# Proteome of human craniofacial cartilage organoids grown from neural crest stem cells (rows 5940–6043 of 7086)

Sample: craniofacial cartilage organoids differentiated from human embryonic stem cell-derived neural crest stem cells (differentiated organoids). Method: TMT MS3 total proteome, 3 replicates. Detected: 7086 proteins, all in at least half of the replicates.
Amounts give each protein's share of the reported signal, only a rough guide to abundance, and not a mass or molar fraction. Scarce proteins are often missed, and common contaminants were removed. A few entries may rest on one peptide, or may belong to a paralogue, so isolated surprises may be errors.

rank	gene	name	share (ppm)
5940	DNAJC14	DnaJ homolog subfamily C member 14	12
5941	USP20	Ubiquitin carboxyl-terminal hydrolase 20	12
5942	ARL6IP6	ADP-ribosylation factor-like protein 6-interacting protein 6	12
5943	ADAT3	Probable inactive tRNA-specific adenosine deaminase-like protein 3	12
5944	AGFG2	Arf-GAP domain and FG repeat-containing protein 2	12
5945	MSANTD2	Myb/SANT-like DNA-binding domain-containing protein 2	12
5946	PDE1B	Dual specificity calcium/calmodulin-dependent 3',5'-cyclic nucleotide phosphodiesterase 1B	12
5947	ZNRF1	E3 ubiquitin-protein ligase ZNRF1	12
5948	AQP1	Aquaporin-1	12
5949	PARD6B	Partitioning defective 6 homolog beta	11
5950	TCTN2	Tectonic-2	11
5951	PARP14	Protein mono-ADP-ribosyltransferase PARP14	11
5952	LMF1	Lipase maturation factor 1	11
5953	SMAD5	Mothers against decapentaplegic homolog 5	11
5954	TAF11	Transcription initiation factor TFIID subunit 11	11
5955	SCD5	Stearoyl-CoA desaturase 5	11
5956	CACFD1	Calcium channel flower homolog	11
5957	RAB11FIP5	Rab11 family-interacting protein 5	11
5958	TMEM59	Transmembrane protein 59	11
5959	SNX21	Sorting nexin-21	11
5960	DCC	Netrin receptor DCC	11
5961	PLEKHG5	Pleckstrin homology domain-containing family G member 5	11
5962	SHPK	Sedoheptulokinase	11
5963	CASP2	Caspase-2	11
5964	IGDCC3	Immunoglobulin superfamily DCC subclass member 3	11
5965	TRIM67	Tripartite motif-containing protein 67	11
5966	SPTB	Spectrin beta chain, erythrocytic	11
5967	RASSF4	Ras association domain-containing protein 4	11
5968	MLXIP	MLX-interacting protein	11
5969	ANAPC10	Anaphase-promoting complex subunit 10	11
5970	RIC1	Guanine nucleotide exchange factor subunit RIC1	11
5971	GNGT1	Guanine nucleotide-binding protein G(T) subunit gamma-T1	11
5972	MRPL10	Large ribosomal subunit protein uL10m	11
5973	PLCL2	Inactive phospholipase C-like protein 2	11
5974	FAM171A2	Protein FAM171A2	11
5975	UQCC6	Ubiquinol-cytochrome c reductase complex assembly factor 6	11
5976	KAT5	Histone acetyltransferase KAT5	11
5977	VPS37D	Vacuolar protein sorting-associated protein 37D	11
5978	HSBP1	Heat shock factor-binding protein 1	11
5979	FKRP	Ribitol 5-phosphate transferase FKRP	11
5980	ST8SIA4	CMP-N-acetylneuraminate-poly-alpha-2,8-sialyltransferase	11
5981	HDAC4	Histone deacetylase 4	11
5982	CHST2	Carbohydrate sulfotransferase 2	11
5983	BICRA	BRD4-interacting chromatin-remodeling complex-associated protein	11
5984	SPC24	Kinetochore protein Spc24	11
5985	CDIN1	CDAN1-interacting nuclease 1	11
5986	SKA2	Spindle and kinetochore-associated protein 2	11
5987	MBLAC1	Metallo-beta-lactamase domain-containing protein 1	11
5988	MLF2	Myeloid leukemia factor 2	11
5989	BARD1	BRCA1-associated RING domain protein 1	11
5990	TMEM219	Insulin-like growth factor-binding protein 3 receptor	11
5991	STX2	Syntaxin-2	11
5992	SNRNP48	U11/U12 small nuclear ribonucleoprotein 48 kDa protein	11
5993	FZD7	Frizzled-7	11
5994	MANEAL	Glycoprotein endo-alpha-1,2-mannosidase-like protein	11
5995	BRIP1	Fanconi anemia group J protein	11
5996	OGFRL1	Opioid growth factor receptor-like protein 1	11
5997	RAPGEF1	Rap guanine nucleotide exchange factor 1	11
5998	PHYKPL	5-phosphohydroxy-L-lysine phospho-lyase	11
5999	SHROOM4	Protein Shroom4	11
6000	CENPT	Centromere protein T	11
6001	FBXL19	F-box/LRR-repeat protein 19	11
6002	PAX6	Paired box protein Pax-6	11
6003	COX19	Cytochrome c oxidase assembly protein COX19	11
6004	RGS3	Regulator of G-protein signaling 3	11
6005	UBOX5	RING finger protein 37	11
6006	PPP1R14B	Protein phosphatase 1 regulatory subunit 14B	11
6007	DOCK3	Dedicator of cytokinesis protein 3	11
6008	ADAMTS9	A disintegrin and metalloproteinase with thrombospondin motifs 9	11
6009	C6orf47	Uncharacterized protein C6orf47	11
6010	TTC8	Tetratricopeptide repeat protein 8	11
6011	IGDCC4	Immunoglobulin superfamily DCC subclass member 4	11
6012	EPG5	Ectopic P granules protein 5 homolog	11
6013	FAM193B	Protein FAM193B	11
6014	TPGS1	Tubulin polyglutamylase complex subunit 1	11
6015	FXYD6	FXYD domain-containing ion transport regulator 6	11
6016	TRAK1	Trafficking kinesin-binding protein 1	11
6017	CEP83	Centrosomal protein of 83 kDa	11
6018	RPS6KB2	Ribosomal protein S6 kinase beta-2	11
6019	ZNF12	Zinc finger protein 12	11
6020	LRRC8C	Volume-regulated anion channel subunit LRRC8C	11
6021	C2orf72	Uncharacterized protein C2orf72	11
6022	FAXC	Failed axon connections homolog	10
6023	MRPL34	Large ribosomal subunit protein bL34m	10
6024	SLC6A11	Sodium- and chloride-dependent GABA transporter 3	10
6025	RAB29	Ras-related protein Rab-7L1	10
6026	SUV39H2	Histone-lysine N-methyltransferase SUV39H2	10
6027	BCAN	Brevican core protein	10
6028	SLC39A1	Zinc transporter ZIP1	10
6029	BTRC	F-box/WD repeat-containing protein 1A	10
6030	VMP1	Vacuole membrane protein 1	10
6031	PIGH	Phosphatidylinositol N-acetylglucosaminyltransferase subunit H	10
6032	CIC	Protein capicua homolog	10
6033	ACTL6B	Actin-like protein 6B	10
6034	PABIR2	PABIR family member 2	10
6035	ZNF8	Zinc finger protein 8	10
6036	FKBPL	FK506-binding protein-like	10
6037	NDP	Norrin	10
6038	SOWAHC	Ankyrin repeat domain-containing protein SOWAHC	10
6039	APLP1	Amyloid beta precursor like protein 1	10
6040	TMEM26	Transmembrane protein 26	10
6041	AP5M1	AP-5 complex subunit mu-1	10
6042	HEXD	Hexosaminidase D	10
6043	ANKRD49	Ankyrin repeat domain-containing protein 49	10